Calcyclin-binding protein (Dmel\CG3226) in Drosophila melanogaster

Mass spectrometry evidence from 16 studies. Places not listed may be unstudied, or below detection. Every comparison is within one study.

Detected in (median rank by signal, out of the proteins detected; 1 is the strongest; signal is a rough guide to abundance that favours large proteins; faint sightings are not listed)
- S2R+ cells — no. 190 of 4200 (1 study)
- testis — no. 420 of 5700 (1 study)
- embryo — no. 290 of 1600 (1 study)
- S2 cells — no. 360 of 1400 (1 study)
- S2 cells (Drosophila melanogaster with Cricket paralysis virus) — no. 390 of 1400 (1 study)
- prepupa — no. 1600 of 6900 (1 study)
- larva — no. 1800 of 5100 (2 studies)
- head — no. 2200 of 5800 (2 studies, 2000 to 2400)
- flight muscle — no. 1400 of 2200 (1 study)
- midgut — no. 1500 of 2400 (1 study)

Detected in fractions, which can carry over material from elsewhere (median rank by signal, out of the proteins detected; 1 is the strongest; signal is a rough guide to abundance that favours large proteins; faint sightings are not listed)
- L2-4 cells, soluble nuclear extract — no. 140 of 3800 (1 study)
- S2 cells, lipid droplets — no. 220 of 4100 (1 study)
- L2-4 cells, chromatin — no. 210 of 3400 (1 study)
- L2-4 cells, membranes — no. 270 of 3900 (1 study)
- L2-4 cells, cytoplasm — no. 300 of 3300 (1 study)
- L2-4 cells, final pellet — no. 490 of 3300 (1 study)

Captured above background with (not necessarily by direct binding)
- Golgi Mgat2-TurboID vs lacZ without TurboID [NeutrAvidin pull-downs of biotinylated proteins from fat body of Drosophila melanogaster larvae 6 h after wing imaginal disc ablation]: 6.9x (n=3)
- cytosolic V5-TurboID vs lacZ without TurboID [NeutrAvidin pull-downs of biotinylated proteins from fat body of Drosophila melanogaster larvae 6 h after wing imaginal disc ablation]: 56x (n=3)
- Golgi Mgat2-TurboID vs lacZ without TurboID [NeutrAvidin pull-downs of biotinylated proteins from fat body of Drosophila melanogaster larvae 0 h after wing imaginal disc ablation]: 12x (n=3)
- cytosolic V5-TurboID vs lacZ without TurboID [NeutrAvidin pull-downs of biotinylated proteins from fat body of Drosophila melanogaster larvae 0 h after wing imaginal disc ablation]: 79x (n=3); this study has 3 more such comparisons
- dSTING-MiniTurbo pull-down vs EGFP control [streptavidin pull-downs of biotinylated proteins from Drosophila S2 cells]: 34x (n=6)
- Cmb:GFP with GFP nanobody-TurboID vs flies without Cmb:GFP [streptavidin pull-downs from testes lysates of Drosophila expressing GFP nanobody-TurboID]: 2.3x (n=3)

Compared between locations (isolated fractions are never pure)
- jump muscle vs flight muscle [Drosophila melanogaster]: 2.1x lower (n=2)